**psbD (Photosystem II D2 protein), Chlamydomonas reinhardtii**

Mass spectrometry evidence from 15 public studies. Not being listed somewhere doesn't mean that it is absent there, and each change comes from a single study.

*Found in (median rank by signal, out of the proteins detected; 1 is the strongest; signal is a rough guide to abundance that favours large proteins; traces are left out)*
- cultured cells — #32 of 1900 (12 studies, middle half 25 to 40)

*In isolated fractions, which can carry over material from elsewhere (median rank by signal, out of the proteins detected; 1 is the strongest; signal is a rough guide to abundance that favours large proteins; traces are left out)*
- thylakoids, BN-PAGE gel region — #2 of 820 (1 study)
- cultured cells, thylakoids — #7 of 2200 (1 study)
- cultured cells, membranes — #9 of 1800 (1 study)
- chloroplasts, thylakoid membranes — #16 of 380 (1 study)

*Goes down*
- Chlamydomonas reinhardtii cells grown photoautotrophically in TP medium (strains CC-124, CC-125 and CC-4375 IFT46::YFP); high light for 24 h vs normal light: 1.6-fold (n=12)

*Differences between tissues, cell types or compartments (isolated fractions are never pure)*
- chloroplast membrane fractions from Chlamydomonas reinhardtii cells; low-density membrane vs thylakoid membrane: 25-fold lower (n=2)

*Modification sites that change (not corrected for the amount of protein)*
- T2 phosphorylation (P06007): Chlamydomonas reinhardtii cells grown photoautotrophically in TP medium (strains CC-124, CC-125 and CC-4375 IFT46::YFP); high light for 24 h vs normal light: 3.3-fold lower (n=12)